== LOC100803381 – NADH:flavin oxidoreductase/NADH oxidase N-terminal domain-containing protein, Glycine max ==

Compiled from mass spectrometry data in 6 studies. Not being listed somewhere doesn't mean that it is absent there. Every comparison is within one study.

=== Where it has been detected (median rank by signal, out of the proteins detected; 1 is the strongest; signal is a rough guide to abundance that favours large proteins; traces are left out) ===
• root: no. 280 of 5500 (1 study)
• leaf: no. 580 of 1900 (3 studies, 320 to 1200)
• radicle: no. 920 of 3100 (1 study)
• alternative protein food: no. 2100 of 4300 (1 study)